Mus musculus Beta-1,3-galactosyl-O-glycosyl-glycoprotein beta-1,6-N-acetylglucosaminyltransferase 4 (Gcnt4)

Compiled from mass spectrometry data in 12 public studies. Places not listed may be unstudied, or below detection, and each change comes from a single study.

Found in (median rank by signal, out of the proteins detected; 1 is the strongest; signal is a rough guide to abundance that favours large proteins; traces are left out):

sperm — no. 750 of 4200 (1 study)
mini-oocytes — no. 1800 of 6000 (1 study)
2-cell embryo — no. 1100 of 2200 (1 study)
MII oocytes — no. 1800 of 5200 (3 studies, 1600 to 3200)
oocytes — no. 1400 of 2800 (2 studies, 1100 to 1800)
full-grown oocytes — no. 1800 of 3800 (2 studies, 1200 to 2400)
late 2-cell embryo — no. 2100 of 5200 (2 studies, 1800 to 2400)
oocytes and preimplantation embryos — no. 1600 of 2600 (1 study)
late 1-cell embryo — no. 2300 of 5200 (2 studies, 1900 to 2800)
embryonic fibroblasts — no. 4700 of 8500 (2 studies, 3800 to 5500)

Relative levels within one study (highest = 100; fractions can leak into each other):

late 1-cell embryo 100, MII oocytes 98, late 2-cell embryo 93, 4-cell embryo 92, down to blastocyst 29

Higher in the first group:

wild-type C. rodentium-attached cells (6 dpi) vs uninfected [EpCAM+ colonic epithelial cells sorted from distal colon of C57BL/6 mice]: 3.8-fold (n=3)
CRM12 C. rodentium-attached cells (6 dpi) vs uninfected [EpCAM+ colonic epithelial cells sorted from distal colon of C57BL/6 mice]: 3.1-fold (n=3)

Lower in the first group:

4F mini-oocytes (day 21) vs in vivo fully grown oocytes [oocyte-like cells (mini-oocytes) induced in culture from mouse embryonic stem cells vs fully grown oocytes collected from ovaries of mice]: 1.7-fold (n=3)
8F mini-oocytes (day 21) vs in vivo fully grown oocytes [oocyte-like cells (mini-oocytes) induced in culture from mouse embryonic stem cells vs fully grown oocytes collected from ovaries of mice]: 2.2-fold (n=3)
postnatal day 5 vs day 2 [oocytes isolated from mouse ovaries]: 2-fold (n=6)